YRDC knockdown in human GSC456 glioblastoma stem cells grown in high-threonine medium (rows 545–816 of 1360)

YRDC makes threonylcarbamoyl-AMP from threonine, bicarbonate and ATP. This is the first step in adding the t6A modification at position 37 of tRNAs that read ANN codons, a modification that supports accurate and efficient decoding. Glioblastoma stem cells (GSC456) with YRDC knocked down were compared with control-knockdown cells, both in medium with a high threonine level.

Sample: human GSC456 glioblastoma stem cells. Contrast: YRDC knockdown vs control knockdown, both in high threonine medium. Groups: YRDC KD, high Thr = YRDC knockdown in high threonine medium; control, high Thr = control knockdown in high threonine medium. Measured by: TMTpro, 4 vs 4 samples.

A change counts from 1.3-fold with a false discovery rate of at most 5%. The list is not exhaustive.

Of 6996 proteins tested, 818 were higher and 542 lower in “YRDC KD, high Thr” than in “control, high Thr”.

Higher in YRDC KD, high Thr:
gene	protein_name	factor	replicates_agreeing
MAPRE3	Microtubule-associated protein RP/EB family member 3	1.6x	4/4
HSDL2	Hydroxysteroid dehydrogenase-like protein 2	1.6x	4/4
MT-CO1	Cytochrome c oxidase subunit 1	1.6x	4/4
TPPP3	Tubulin polymerization-promoting protein family member 3	1.6x	4/4
YPEL5	Protein yippee-like 5	1.6x	4/4
CALD1	Caldesmon	1.6x	4/4
GALNT2	Polypeptide N-acetylgalactosaminyltransferase 2	1.6x	4/4
CA13	Carbonic anhydrase 13	1.6x	4/4
BAD	Bcl2-associated agonist of cell death	1.6x	4/4
INPP1	Inositol polyphosphate 1-phosphatase	1.6x	4/4
COX4I1	Cytochrome c oxidase subunit 4 isoform 1, mitochondrial	1.6x	4/4
RNF170	E3 ubiquitin-protein ligase RNF170	1.6x	4/4
HK1	Hexokinase-1	1.6x	4/4
CEND1	Cell cycle exit and neuronal differentiation protein 1	1.6x	4/4
FHL2	Four and a half LIM domains protein 2	1.6x	4/4
LMNA	Prelamin-A/C	1.6x	4/4
PEX11B	Peroxisomal membrane protein 11B	1.6x	4/4
SEC61B	Protein transport protein Sec61 subunit beta	1.6x	4/4
GLIPR2	Golgi-associated plant pathogenesis-related protein 1	1.6x	4/4
PROX1	Prospero homeobox protein 1	1.6x	4/4
SEZ6L2	Seizure 6-like protein 2	1.6x	4/4
EXOG	Nuclease EXOG, mitochondrial	1.6x	4/4
S100A10	Protein S100-A10	1.6x	4/4
CD58	Lymphocyte function-associated antigen 3	1.6x	4/4
A0A3B3ISV5	Leucine-rich repeat-containing protein 57	1.6x	4/4
PSAP	Prosaposin	1.6x	4/4
DNAJC1	DnaJ homolog subfamily C member 1	1.6x	4/4
TPP1	Tripeptidyl-peptidase 1	1.6x	4/4
MRC2	C-type mannose receptor 2	1.6x	4/4
MCUR1	Mitochondrial calcium uniporter regulator 1	1.6x	4/4
TLR3	Toll-like receptor 3	1.6x	4/4
TMEM68	DGAT1/2-independent enzyme synthesizing storage lipids	1.6x	4/4
ACSF2	Medium-chain acyl-CoA ligase ACSF2, mitochondrial	1.6x	4/4
GNS	N-acetylglucosamine-6-sulfatase	1.6x	4/4
TENM3	Teneurin-3	1.6x	4/4
MT-ATP6	ATP synthase F(0) complex subunit a	1.6x	4/4
FTL	Ferritin light chain	1.6x	4/4
SCARB2	Lysosome membrane protein 2	1.6x	4/4
SEC14L2	SEC14-like 2 (S. cerevisiae), isoform CRA_c	1.6x	4/4
ALDH4A1	Delta-1-pyrroline-5-carboxylate dehydrogenase, mitochondrial	1.6x	4/4
HMGN4	High mobility group nucleosome-binding domain-containing protein 4	1.6x	4/4
PLEKHF1	Pleckstrin homology domain-containing family F member 1	1.6x	4/4
GDE1	Glycerophosphodiester phosphodiesterase 1	1.6x	4/4
IRGQ	Immunity-related GTPase family Q protein	1.6x	4/4
CBX1	Chromobox protein homolog 1	1.6x	4/4
SULF2	Extracellular sulfatase Sulf-2	1.6x	4/4
SUMF2	Inactive C-alpha-formylglycine-generating enzyme 2	1.6x	4/4
LASP1	LIM and SH3 domain protein 1	1.6x	4/4
CELF6	CUGBP Elav-like family member 6	1.6x	4/4
COX5A	Cytochrome c oxidase subunit 5A, mitochondrial	1.6x	4/4
ANK1	Ankyrin-1	1.6x	4/4
JAG1	Protein jagged-1	1.6x	4/4
KITLG	Kit ligand	1.6x	4/4
CMTM3	CKLF-like MARVEL transmembrane domain-containing protein 3	1.6x	4/4
CTSL	Procathepsin L	1.5x	4/4
NDUFS6	NADH dehydrogenase [ubiquinone] iron-sulfur protein 6, mitochondrial	1.5x	4/4
UQCRFS1	Cytochrome b-c1 complex subunit Rieske, mitochondrial	1.5x	4/4
UQCRH	Cytochrome b-c1 complex subunit 6, mitochondrial	1.5x	4/4
SYNJ1	Synaptojanin-1	1.5x	4/4
OXCT1	Succinyl-CoA:3-ketoacid coenzyme A transferase 1, mitochondrial	1.5x	4/4
UQCRQ	Cytochrome b-c1 complex subunit 8	1.5x	4/4
PTK2B	Protein-tyrosine kinase 2-beta	1.5x	4/4
FREM2	FRAS1-related extracellular matrix protein 2	1.5x	4/4
AK3	GTP:AMP phosphotransferase AK3, mitochondrial	1.5x	4/4
ITGB8	Integrin beta-8	1.5x	4/4
AHNAK2	Protein AHNAK2	1.5x	4/4
COQ6	Ubiquinone biosynthesis monooxygenase COQ6, mitochondrial	1.5x	4/4
SLC25A12	Electrogenic aspartate/glutamate antiporter SLC25A12, mitochondrial	1.5x	4/4
VCAN	Versican core protein	1.5x	4/4
DHRS7	Dehydrogenase/reductase SDR family member 7	1.5x	4/4
DPYSL4	Dihydropyrimidinase-related protein 4	1.5x	4/4
DNMBP	Dynamin-binding protein	1.5x	4/4
MBOAT7	Membrane-bound acylglycerophosphatidylinositol O-acyltransferase MBOAT7	1.5x	4/4
HMGCL	Hydroxymethylglutaryl-CoA lyase, mitochondrial	1.5x	4/4
CMAS	N-acylneuraminate cytidylyltransferase	1.5x	4/4
CCDC90B	Coiled-coil domain-containing protein 90B, mitochondrial	1.5x	4/4
SPR	Sepiapterin reductase	1.5x	4/4
COX7A2L	Cytochrome c oxidase subunit 7A2-like, mitochondrial	1.5x	4/4
DYNLT3	Dynein light chain Tctex-type 3	1.5x	4/4
CKMT1A	Creatine kinase U-type, mitochondrial	1.5x	4/4
TOP1	DNA topoisomerase 1	1.5x	4/4
NPEPL1	Probable aminopeptidase NPEPL1	1.5x	4/4
S100A11	Protein S100-A11	1.5x	4/4
NNT	NAD(P) transhydrogenase, mitochondrial	1.5x	4/4
CROT	Peroxisomal carnitine O-octanoyltransferase	1.5x	4/4
CARMIL1	F-actin-uncapping protein LRRC16A	1.5x	4/4
SURF4	Surfeit locus protein 4	1.5x	4/4
ERLIN2	Erlin-2	1.5x	4/4
HP1BP3	Heterochromatin protein 1-binding protein 3	1.5x	4/4
CTSD	Cathepsin D	1.5x	4/4
PRODH	Proline dehydrogenase 1, mitochondrial	1.5x	4/4
ITPRIP	Inositol 1,4,5-trisphosphate receptor-interacting protein	1.5x	4/4
GBA	Glucosylceramidase	1.5x	4/4
ARL10	ADP-ribosylation factor-like protein 10	1.5x	4/4
SAMD9L	Sterile alpha motif domain-containing protein 9-like	1.5x	4/4
RAB23	Ras-related protein Rab-23	1.5x	4/4
FUCA1	Tissue alpha-L-fucosidase	1.5x	4/4
DMTN	Dematin	1.5x	4/4
GSN	Gelsolin	1.5x	4/4
SEPTIN5	Septin-5	1.5x	4/4
FUCA2	Plasma alpha-L-fucosidase	1.5x	4/4
NIPSNAP3A	Protein NipSnap homolog 3A	1.5x	4/4
PML	Protein PML	1.5x	4/4
ALDH5A1	Succinate-semialdehyde dehydrogenase, mitochondrial	1.5x	4/4
HDGFRP3	Hepatoma-derived growth factor, related protein 3, isoform CRA_a	1.5x	4/4
ECM1	Extracellular matrix protein 1	1.5x	4/4
CASP7	Caspase-7	1.5x	4/4
H2AX	Histone H2AX	1.5x	4/4
MT-ND5	NADH-ubiquinone oxidoreductase chain 5	1.5x	4/4
NAMPT	Nicotinamide phosphoribosyltransferase	1.5x	4/4
ITGB1	Integrin beta-1	1.5x	4/4
STBD1	Starch-binding domain-containing protein 1	1.5x	4/4
MICALL2	MICAL-like protein 2	1.5x	4/4
NDUFB4	NADH dehydrogenase [ubiquinone] 1 beta subcomplex subunit 4	1.5x	4/4
CERT1	Ceramide transfer protein	1.5x	4/4
GSTM3	Glutathione S-transferase Mu 3	1.5x	4/4
IGSF8	Immunoglobulin superfamily member 8	1.5x	4/4
APLP2	Amyloid beta precursor like protein 2	1.5x	4/4
MPV17	MpV17 transgene, murine homolog, glomerulosclerosis, isoform CRA_d	1.5x	4/4
REEP2	Receptor expression-enhancing protein 2	1.5x	4/4
IFI35	Interferon-induced 35 kDa protein	1.5x	4/4
CYRIA	CYFIP-related Rac1 interactor A	1.5x	4/4
APMAP	Adipocyte plasma membrane-associated protein	1.5x	4/4
SYNJ2BP-COX16	SYNJ2BP-COX16 readthrough	1.5x	4/4
NPTXR	Neuronal pentraxin receptor	1.5x	4/4
TSPAN9	Tetraspanin-9	1.5x	4/4
SMOX	Spermine oxidase	1.5x	4/4
TFEB	cDNA FLJ37742 fis, clone BRHIP2022054, highly similar to Transcription factor EB	1.5x	4/4
P4HA2	Prolyl 4-hydroxylase subunit alpha-2	1.5x	4/4
ATXN1	Ataxin-1	1.5x	4/4
GRAMD4	GRAM domain-containing protein 4	1.5x	4/4
NDUFB9	NADH dehydrogenase [ubiquinone] 1 beta subcomplex subunit 9	1.5x	4/4
DNAJC5	DnaJ homolog subfamily C member 5	1.5x	4/4
ITGA1	Integrin alpha-1	1.5x	4/4
PPTC7	Protein phosphatase PTC7 homolog	1.5x	4/4
CCND3	G1/S-specific cyclin-D3	1.5x	4/4

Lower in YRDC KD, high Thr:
symbol	description	factor	replicates_agreeing
H7C0S8	Argininosuccinate lyase	1.4x	4/4
TONSL	Tonsoku-like protein	1.4x	4/4
MAPK8IP3	C-Jun-amino-terminal kinase-interacting protein 3	1.4x	4/4
R3HDM1	R3H domain-containing protein 1	1.4x	4/4
POLE	DNA polymerase epsilon catalytic subunit A	1.4x	4/4
NRF1	Nuclear respiratory factor 1	1.4x	4/4
ZMAT2	Zinc finger matrin-type protein 2	1.4x	4/4
CRLF3	Cytokine receptor-like factor 3	1.4x	4/4
RALGPS2	Ras-specific guanine nucleotide-releasing factor RalGPS2	1.4x	4/4
SRRM1	Serine/arginine repetitive matrix protein 1	1.4x	4/4
ZBTB11	Zinc finger and BTB domain-containing protein 11	1.4x	4/4
UTP23	rRNA-processing protein UTP23 homolog	1.4x	4/4
RIOK2	Serine/threonine-protein kinase RIO2	1.4x	4/4
PPID	Peptidyl-prolyl cis-trans isomerase D	1.4x	4/4
ZNF771	Zinc finger protein 771	1.4x	4/4
TUT1	Speckle targeted PIP5K1A-regulated poly(A) polymerase	1.4x	4/4
SMARCE1	SWI/SNF-related matrix-associated actin-dependent regulator of chromatin subfamily E member 1	1.4x	4/4
ANP32E	Acidic leucine-rich nuclear phosphoprotein 32 family member E	1.4x	4/4
NUP93	Nuclear pore complex protein Nup93	1.4x	4/4
ALKBH5	RNA demethylase ALKBH5	1.4x	4/4
KPNA2	Importin subunit alpha-1	1.4x	4/4
TUBE1	Tubulin epsilon chain	1.4x	4/4
PCLAF	PCNA-associated factor	1.4x	4/4
RANGRF	Ran guanine nucleotide release factor	1.4x	4/4
PRMT7	Protein arginine N-methyltransferase 7	1.4x	4/4
EBNA1BP2	Probable rRNA-processing protein EBP2	1.4x	4/4
MACIR	Macrophage immunometabolism regulator	1.4x	4/4
SFXN5	Sideroflexin-5	1.4x	4/4
RPUSD2	Pseudouridylate synthase RPUSD2	1.4x	4/4
SLBP	Histone RNA hairpin-binding protein	1.4x	4/4
GPT2	Alanine aminotransferase 2	1.4x	4/4
KPNA3	Importin subunit alpha-4	1.4x	4/4
LMNB1	Lamin-B1	1.4x	4/4
AGAP3	Arf-GAP with GTPase, ANK repeat and PH domain-containing protein 3	1.4x	4/4
SOX5	Transcription factor SOX-5	1.4x	4/4
PFAS	Phosphoribosylformylglycinamidine synthase	1.4x	4/4
NUFIP1	FMR1-interacting protein NUFIP1	1.4x	4/4
BZW2	eIF5-mimic protein 1	1.4x	4/4
TMEM209	Transmembrane protein 209	1.4x	4/4
DHX34	Probable ATP-dependent RNA helicase DHX34	1.4x	4/4
ZFC3H1	Zinc finger C3H1 domain-containing protein	1.4x	4/4
RCHY1	RING finger and CHY zinc finger domain-containing protein 1	1.4x	4/4
DCAF6	DDB1- and CUL4-associated factor 6	1.4x	4/4
TRMT112	Multifunctional methyltransferase subunit TRM112-like protein	1.4x	4/4
SDHAF2	Succinate dehydrogenase assembly factor 2, mitochondrial	1.4x	4/4
NUDT10	Diphosphoinositol polyphosphate phosphohydrolase 3-alpha	1.4x	4/4
SDHAF3	Succinate dehydrogenase assembly factor 3, mitochondrial	1.4x	4/4
GRAMD1A	Protein Aster-A	1.4x	4/4
ORC5	Origin recognition complex subunit 5	1.4x	4/4
PIN4	Peptidyl-prolyl cis-trans isomerase NIMA-interacting 4	1.4x	4/4
CROCC	Rootletin	1.4x	4/4
SORD	Sorbitol dehydrogenase	1.4x	4/4
CEP44	Centrosomal protein of 44 kDa	1.4x	4/4
ABCC4	ATP-binding cassette sub-family C member 4	1.4x	4/4
PDRG1	p53 and DNA damage-regulated protein 1	1.4x	4/4
TERF2IP	Telomeric repeat-binding factor 2-interacting protein 1	1.4x	4/4
GYPC	Glycophorin-C	1.4x	4/4
NCOR2	Nuclear receptor corepressor 2	1.4x	4/4
ZBED1	E3 SUMO-protein ligase ZBED1	1.4x	4/4
METTL16	RNA N(6)-adenosine-methyltransferase METTL16	1.4x	4/4
CCDC43	Coiled-coil domain-containing protein 43	1.4x	4/4
SET	Protein SET	1.4x	4/4
DUS1L	tRNA-dihydrouridine(16/17) synthase	1.4x	4/4
SLX9	Ribosome biogenesis protein SLX9 homolog	1.4x	4/4
FKBP4	Peptidyl-prolyl cis-trans isomerase FKBP4	1.4x	4/4
AK6	Adenylate kinase isoenzyme 6	1.4x	4/4
GINS3	DNA replication complex GINS protein PSF3	1.4x	4/4
TLE3	Transducin-like enhancer protein 3	1.4x	4/4
HDAC3	Histone deacetylase 3	1.4x	4/4
ZNRF1	E3 ubiquitin-protein ligase ZNRF1	1.4x	4/4
SLC1A5	Neutral amino acid transporter B(0)	1.4x	4/4
PWP1	Periodic tryptophan protein 1 homolog	1.4x	4/4
POLR2E	DNA-directed RNA polymerases I, II, and III subunit RPABC1	1.4x	4/4
EIF5A	Eukaryotic translation initiation factor 5A-1	1.4x	4/4
GCC2	GRIP and coiled-coil domain-containing protein 2	1.4x	4/4
EIF2A	Eukaryotic translation initiation factor 2A	1.4x	4/4
HDDC2	5'-deoxynucleotidase HDDC2	1.4x	4/4
TRAP1	Heat shock protein 75 kDa, mitochondrial	1.4x	4/4
UNG	Uracil-DNA glycosylase	1.4x	4/4
SNW1	SNW domain-containing protein 1	1.4x	4/4
POLR2H	DNA-directed RNA polymerases I, II, and III subunit RPABC3	1.4x	4/4
MCM5	DNA replication licensing factor MCM5	1.4x	4/4
POLR3E	DNA-directed RNA polymerase III subunit RPC5	1.4x	4/4
CCDC124	Coiled-coil domain-containing protein 124	1.4x	4/4
RPS14	40S ribosomal protein S14	1.4x	4/4
CMC2	COX assembly mitochondrial protein 2 homolog	1.4x	4/4
FOXO3	Forkhead box protein O3	1.4x	4/4
NKRF	NF-kappa-B-repressing factor	1.4x	4/4
HK2	Hexokinase-2	1.4x	4/4
KATNA1	Katanin p60 ATPase-containing subunit A1	1.4x	4/4
BCCIP	BRCA2 and CDKN1A-interacting protein	1.4x	4/4
RNASEH2B	Ribonuclease H2 subunit B	1.4x	4/4
PYCR1	Pyrroline-5-carboxylate reductase 1, mitochondrial	1.4x	4/4
PHGDH	D-3-phosphoglycerate dehydrogenase	1.4x	4/4
TDP2	Tyrosyl-DNA phosphodiesterase 2	1.4x	4/4
PALS2	Protein PALS2	1.4x	4/4
NUDC	Nuclear migration protein nudC	1.4x	4/4
ZFHX4	Zinc finger homeobox protein 4	1.4x	4/4
NCAPH2	Condensin-2 complex subunit H2	1.4x	4/4
PES1	Pescadillo homolog	1.4x	4/4
ZC3H8	Zinc finger CCCH domain-containing protein 8	1.4x	4/4
GTSE1	G2 and S phase-expressed protein 1	1.4x	4/4
DDX49	Probable ATP-dependent RNA helicase DDX49	1.4x	4/4
SLC2A3	Solute carrier family 2, facilitated glucose transporter member 3	1.4x	4/4
APOBEC3B	DNA dC->dU-editing enzyme APOBEC-3B	1.4x	4/4
GTPBP3	5-taurinomethyluridine-[tRNA] synthase subunit GTPB3, mitochondrial	1.4x	4/4
CKS2	Cyclin-dependent kinases regulatory subunit 2	1.4x	4/4
KIAA0586	Protein TALPID3	1.4x	4/4
ASS1	Argininosuccinate synthase	1.4x	4/4
DPF2	Zinc finger protein ubi-d4	1.4x	4/4
TSEN15	tRNA-splicing endonuclease subunit Sen15	1.4x	4/4
PLEKHG3	Pleckstrin homology domain-containing family G member 3	1.4x	4/4
UCK2	Uridine-cytidine kinase 2	1.4x	4/4
POLR1D	DNA-directed RNA polymerases I and III subunit RPAC2	1.4x	4/4
BAG4	BAG family molecular chaperone regulator 4	1.4x	4/4
POLR3H	DNA-directed RNA polymerase III subunit RPC8	1.4x	4/4
TLK1	Serine/threonine-protein kinase tousled-like 1	1.4x	4/4
ARMC6	Armadillo repeat-containing protein 6	1.4x	4/4
RXRA	Retinoic acid receptor RXR-alpha	1.4x	4/4
MED20	Mediator of RNA polymerase II transcription subunit 20	1.4x	4/4
PAAF1	Proteasomal ATPase-associated factor 1	1.3x	4/4
SPDL1	Protein Spindly	1.3x	4/4
C8orf33	UPF0488 protein C8orf33	1.3x	4/4
CKB	Creatine kinase B-type	1.3x	4/4
TTC4	Tetratricopeptide repeat protein 4	1.3x	4/4
WRNIP1	ATPase WRNIP1	1.3x	4/4
KDM3B	Lysine-specific demethylase 3B	1.3x	4/4
SHROOM2	Protein Shroom2	1.3x	4/4
KIF15	Kinesin-like protein KIF15	1.3x	4/4
DTNB	Dystrobrevin	1.3x	4/4
TRMT61A	tRNA (adenine(58)-N(1))-methyltransferase catalytic subunit TRMT61A	1.3x	4/4
C8orf76	Uncharacterized protein C8orf76	1.3x	4/4
RC3H2	Roquin-2	1.3x	4/4
C16orf96	Uncharacterized protein C16orf96	1.3x	4/4
NCL	Nucleolin	1.3x	4/4
SUMO1	Small ubiquitin-related modifier 1	1.3x	4/4